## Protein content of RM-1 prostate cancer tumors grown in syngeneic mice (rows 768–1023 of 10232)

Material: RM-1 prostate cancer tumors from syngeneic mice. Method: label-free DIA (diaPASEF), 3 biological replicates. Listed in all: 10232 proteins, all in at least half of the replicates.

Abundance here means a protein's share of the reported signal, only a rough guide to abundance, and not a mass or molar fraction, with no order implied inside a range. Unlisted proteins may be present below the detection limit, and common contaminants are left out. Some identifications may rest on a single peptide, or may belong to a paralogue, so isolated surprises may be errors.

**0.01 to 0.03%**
• Abce1 ATP-binding cassette sub-family E member 1
• Acaa1a 3-ketoacyl-CoA thiolase A, peroxisomal
• Acaa2 3-ketoacyl-CoA thiolase, mitochondrial
• Acad9 Complex I assembly factor ACAD9, mitochondrial
• Acadvl Very long-chain specific acyl-CoA dehydrogenase, mitochondrial
• Acin1 Apoptotic chromatin condensation inducer in the nucleus
• Acot7 Cytosolic acyl coenzyme A thioester hydrolase
• Acot9 Acyl-coenzyme A thioesterase 9, mitochondrial
• Acsf2 Medium-chain acyl-CoA ligase ACSF2, mitochondrial
• Actg1 Actin, cytoplasmic 2
• Actl6a Actin-like protein 6A
• Actn3 Alpha-actinin-3
• Adss2 Adenylosuccinate synthetase isozyme 2
• Agpat4 1-acyl-sn-glycerol-3-phosphate acyltransferase delta
• Aldh3a2 Aldehyde dehydrogenase family 3 member A2
• Ampd2 AMP deaminase 2
• Ap1g1 AP-1 complex subunit gamma-1
• Ap2a1 AP-2 complex subunit alpha-1
• Ap2b1 AP-2 complex subunit beta
• Apobec3 DNA dC->dU-editing enzyme APOBEC-3
• Arhgap1 Rho GTPase-activating protein 1
• Arpc3 Actin-related protein 2/3 complex subunit 3
• Arpc5 Actin-related protein 2/3 complex subunit 5
• Atp5pf ATP synthase peripheral stalk subunit F6, mitochondrial
• Atp6v0d1 V-type proton ATPase subunit d 1
• Atxn10 Ataxin-10
• Bag3 BAG family molecular chaperone regulator 3
• Bak1 Bcl-2 homologous antagonist/killer
• Banf1 Barrier-to-autointegration factor
• Bclaf1 Bcl-2-associated transcription factor 1
• Bst2 Bone marrow stromal antigen 2
• Bzw2 eIF5-mimic protein 1
• Cad Multifunctional protein CAD
• Camk2b Calcium/calmodulin-dependent protein kinase type II subunit beta
• Camk2d Calcium/calmodulin-dependent protein kinase type II subunit delta
• Capns1 Calpain small subunit 1
• Cavin1 Caveolae-associated protein 1
• Cbx3 Chromobox protein homolog 3
• Cdc5l Cell division cycle 5-like protein
• Cers2 Ceramide synthase 2
• Chchd3 MICOS complex subunit Mic19
• Clint1 Clathrin interactor 1
• Cmpk2 UMP-CMP kinase 2, mitochondrial
• Cnn2 Calponin-2
• Col4a3 Collagen alpha-3(IV) chain
• Copg1 Coatomer subunit gamma-1
• Copz1 Coatomer subunit zeta-1
• Coro1c Coronin-1C
• Csde1 Cold shock domain-containing protein E1
• Ctbp1 C-terminal-binding protein 1
• Cyb5a Cytochrome b5
• Dcakd Dephospho-CoA kinase domain-containing protein
• Ddx18 ATP-dependent RNA helicase DDX18
• Ddx24 ATP-dependent RNA helicase DDX24
• Ddx39a ATP-dependent RNA helicase DDX39A
• Decr1 2,4-dienoyl-CoA reductase [(3E)-enoyl-CoA-producing], mitochondrial
• Dnajb11 DnaJ homolog subfamily B member 11
• Dnajc10 DnaJ homolog subfamily C member 10
• Dnm2 Dynamin-2
• Dnpep Aspartyl aminopeptidase
• Dpysl3 Dihydropyrimidinase-related protein 3
• Dynll1 Dynein light chain 1, cytoplasmic
• Ecm1 Extracellular matrix protein 1
• Ehd3 EH domain-containing protein 3
• Eif2s2 Eukaryotic translation initiation factor 2 subunit 2
• Eif3a Eukaryotic translation initiation factor 3 subunit A
• Eif3d Eukaryotic translation initiation factor 3 subunit D
• Eif3e Eukaryotic translation initiation factor 3 subunit E
• Eif3f Eukaryotic translation initiation factor 3 subunit F
• Eif3g Eukaryotic translation initiation factor 3 subunit G
• Eif3j2 Eukaryotic translation initiation factor 3 subunit J-B
• Eif3l Eukaryotic translation initiation factor 3 subunit L
• Elapor1 Endosome/lysosome-associated apoptosis and autophagy regulator 1
• Elavl2 ELAV-like protein 2
• Emd Emerin
• Eprs1 Bifunctional glutamate/proline--tRNA ligase
• Erap1 Endoplasmic reticulum aminopeptidase 1
• Erlin2 Erlin-2
• Ero1a ERO1-like protein alpha
• Fabp3 Fatty acid-binding protein, heart
• Fabp4 Fatty acid-binding protein, adipocyte
• Faf2 FAS-associated factor 2
• Farsb Phenylalanine--tRNA ligase beta subunit
• Fhl3 Four and a half LIM domains protein 3
• Fkbp2 Peptidyl-prolyl cis-trans isomerase FKBP2
• Fkbp4 Peptidyl-prolyl cis-trans isomerase FKBP4
• Fkbp5 Peptidyl-prolyl cis-trans isomerase FKBP5
• Fxr1 RNA-binding protein FXR1
• Gcn1 Stalled ribosome sensor GCN1
• Gde1 Glycerophosphodiester phosphodiesterase 1
• Glo1 Lactoylglutathione lyase
• Glrx3 Glutaredoxin-3
• Gnl1 Guanine nucleotide-binding protein-like 1
• Gsr Glutathione reductase, mitochondrial
• H2ac21 Histone H2A type 2-B
• Hcfc1 Host cell factor 1
• Hibadh 3-hydroxyisobutyrate dehydrogenase, mitochondrial
• Hmgb1 High mobility group protein B1
• Hpca Neuron-specific calcium-binding protein hippocalcin
• Ier3ip1 Immediate early response 3-interacting protein 1
• Ilf3 Interleukin enhancer-binding factor 3
• Impa1 Inositol monophosphatase 1
• Impdh2 Inosine-5'-monophosphate dehydrogenase 2
• Ipo5 Importin-5
• Irgm1 Immunity-related GTPase family M protein 1
• Itgb2 Integrin beta-2
• Itih4 Inter alpha-trypsin inhibitor, heavy chain 4
• Kit Mast/stem cell growth factor receptor Kit
• Kmt2d Histone-lysine N-methyltransferase 2D
• Kng1 Kininogen-1
• Kpna2 Importin subunit alpha-1
• Kpna3 Importin subunit alpha-4
• Lars1 Leucine--tRNA ligase, cytoplasmic
• Lgals3 Galectin-3
• Lgals3bp Galectin-3-binding protein
• Lgals7 Galectin-7
• Lpp Lipoma-preferred partner homolog
• Lrp1 Prolow-density lipoprotein receptor-related protein 1
• Lsm3 U6 snRNA-associated Sm-like protein LSm3
• Maoa Amine oxidase [flavin-containing] A
• Map3k19 Mitogen-activated protein kinase kinase kinase 19
• Mapk1 Mitogen-activated protein kinase 1
• Mapre1 Microtubule-associated protein RP/EB family member 1
• Mat2a S-adenosylmethionine synthase isoform type-2
• Mat2b Methionine adenosyltransferase 2 subunit beta
• Mbnl1 Muscleblind-like protein 1
• Mcm3 DNA replication licensing factor MCM3
• Mcm4 DNA replication licensing factor MCM4
• Mcm5 DNA replication licensing factor MCM5
• Metap2 Methionine aminopeptidase 2
• Mov10 Putative helicase MOV-10
• Mrto4 mRNA turnover protein 4 homolog
• Mtx1 Metaxin-1
• Mug1 Murinoglobulin-1
• Nans N-acetylneuraminate-9-phosphate synthase
• Ncstn Nicastrin
• Ndufa10 NADH dehydrogenase [ubiquinone] 1 alpha subcomplex subunit 10, mitochondrial
• Ndufa2 NADH dehydrogenase [ubiquinone] 1 alpha subcomplex subunit 2
• Ndufa4 Cytochrome c oxidase subunit NDUFA4
• Ndufb5 NADH dehydrogenase [ubiquinone] 1 beta subcomplex subunit 5, mitochondrial
• Ndufb7 NADH dehydrogenase [ubiquinone] 1 beta subcomplex subunit 7
• Ndufc2 NADH dehydrogenase [ubiquinone] 1 subunit C2
• Ndufs8 NADH dehydrogenase [ubiquinone] iron-sulfur protein 8, mitochondrial
• Ndufv1 NADH dehydrogenase [ubiquinone] flavoprotein 1, mitochondrial
• Nedd4l E3 ubiquitin-protein ligase NEDD4-like
• Ngp Neutrophilic granule protein
• Nnt NAD(P) transhydrogenase, mitochondrial
• Noc3l Nucleolar complex protein 3 homolog
• Nomo1 BOS complex subunit NOMO1
• Npepps Puromycin-sensitive aminopeptidase
• Nsf Vesicle-fusing ATPase
• Nsfl1c NSFL1 cofactor p47
• Nsun2 RNA cytosine C(5)-methyltransferase NSUN2
• Nudcd2 NudC domain-containing protein 2
• Nudt21 Cleavage and polyadenylation specificity factor subunit 5
• Ola1 Obg-like ATPase 1
• Otub1 Ubiquitin thioesterase OTUB1
• Pacsin2 Protein kinase C and casein kinase substrate in neurons protein 2
• Park7 Parkinson disease protein 7 homolog
• Pcolce Procollagen C-endopeptidase enhancer 1
• Pdhb Pyruvate dehydrogenase E1 component subunit beta, mitochondrial
• Pdlim5 PDZ and LIM domain protein 5
• Pdlim7 PDZ and LIM domain protein 7
• Plod3 Multifunctional procollagen lysine hydroxylase and glycosyltransferase LH3
• Pls3 Plastin-3
• Ppa1 Inorganic pyrophosphatase
• Prdx4 Peroxiredoxin-4
• Prmt5 Protein arginine N-methyltransferase 5
• Prpf40a Pre-mRNA-processing factor 40 homolog A
• Prpf6 Pre-mRNA-processing factor 6
• Prps1 Ribose-phosphate pyrophosphokinase 1
• Psmb3 Proteasome subunit beta type-3
• Psmc6 26S proteasome regulatory subunit 10B
• Psmd1 26S proteasome non-ATPase regulatory subunit 1
• Psmd12 26S proteasome non-ATPase regulatory subunit 12
• Psmd3 26S proteasome non-ATPase regulatory subunit 3
• Psmd4 26S proteasome non-ATPase regulatory subunit 4
• Psme3 Proteasome activator complex subunit 3
• Ptbp3 Polypyrimidine tract-binding protein 3
• Ptdss2 Phosphatidylserine synthase 2
• Pxdn Peroxidasin homolog
• Pycr2 Pyrroline-5-carboxylate reductase 2
• Rab1b Ras-related protein Rab-1B
• Radil Ras-associating and dilute domain-containing protein
• Rangap1 Ran GTPase-activating protein 1
• Rap1b Ras-related protein Rap-1b
• Rbm14 RNA-binding protein 14
• Rcc2 Protein RCC2
• Rer1 Protein RER1
• Rhog Rho-related GTP-binding protein RhoG
• Rnf213 E3 ubiquitin-protein ligase RNF213
• Rpl38 Large ribosomal subunit protein eL38
• Rplp1 Large ribosomal subunit protein P1
• Rrs1 Ribosome biogenesis regulatory protein homolog
• Rtn3 Reticulon-3
• S100a4 Protein S100-A4
• Sacm1l Phosphatidylinositol-3-phosphatase SAC1
• Safb Scaffold attachment factor B1
• Safb2 Scaffold attachment factor B2
• Samm50 Sorting and assembly machinery component 50 homolog
• Sbno1 Protein strawberry notch homolog 1
• Scfd1 Sec1 family domain-containing protein 1
• Sdhc Succinate dehydrogenase cytochrome b560 subunit, mitochondrial
• Sec13 Protein SEC13 homolog
• Sec31a Protein transport protein Sec31A
• Sec61a2 Protein transport protein Sec61 subunit alpha isoform 2
• Sec61g Protein transport protein Sec61 subunit gamma
• Selenoi Ethanolaminephosphotransferase 1
• Sf3a1 Splicing factor 3A subunit 1
• Sh3bgrl Adapter Sh3bgrl
• Slc25a1 Tricarboxylate transport protein, mitochondrial
• Slc30a4 Probable proton-coupled zinc antiporter SLC30A4
• Slc30a7 Zinc transporter 7
• Smarca1 SWI/SNF-related matrix-associated actin-dependent regulator of chromatin subfamily A member 1
• Smarca5 SWI/SNF-related matrix-associated actin-dependent regulator of chromatin subfamily A member 5
• Smarcc1 SWI/SNF complex subunit SMARCC1
• Snrnp40 U5 small nuclear ribonucleoprotein 40 kDa protein
• Sod2 Superoxide dismutase [Mn], mitochondrial
• Srprb Signal recognition particle receptor subunit beta
• Srsf10 Serine/arginine-rich splicing factor 10
• Srsf5 Serine/arginine-rich splicing factor 5
• Stat1 Signal transducer and activator of transcription 1
• Strap Serine-threonine kinase receptor-associated protein
• Sucla2 Succinate--CoA ligase [ADP-forming] subunit beta, mitochondrial
• Sugt1 Protein SGT1 homolog
• Sumo2 Small ubiquitin-related modifier 2
• Taldo1 Transaldolase
• Tap1 Antigen peptide transporter 1
• Tars1 Threonine--tRNA ligase 1, cytoplasmic
• Tgfbi Transforming growth factor-beta-induced protein ig-h3
• Timm8a1 Mitochondrial import inner membrane translocase subunit Tim8 A
• Tm9sf2 Transmembrane 9 superfamily member 2
• Tmed2 Transmembrane emp24 domain-containing protein 2
• Tmem109 Voltage-gated monoatomic cation channel TMEM109
• Tmem43 Transmembrane protein 43
• Tomm20 Mitochondrial import receptor subunit TOM20 homolog
• Tomm34 Mitochondrial import receptor subunit TOM34
• Tpd52l2 Tumor protein D54
• Tpr Nucleoprotein TPR
• Tsn Translin
• Tspo Translocator protein
• U2af1 Splicing factor U2AF 35 kDa subunit
• U2surp U2 snRNP-associated SURP motif-containing protein
• Uba2 SUMO-activating enzyme subunit 2
• Ube2k Ubiquitin-conjugating enzyme E2 K
• Ube2m NEDD8-conjugating enzyme Ubc12
• Ubxn1 UBX domain-containing protein 1
• Ugt1a7 UDP-glucuronosyltransferase 1A7
• Uso1 General vesicular transport factor p115
• Usp5 Ubiquitin carboxyl-terminal hydrolase 5
• Vamp3 Vesicle-associated membrane protein 3
• Vps29 Vacuolar protein sorting-associated protein 29
• Vps35 Vacuolar protein sorting-associated protein 35
• Vtn Vitronectin
• Wars2 Tryptophan--tRNA ligase, mitochondrial
• Wdr43 WD repeat-containing protein 43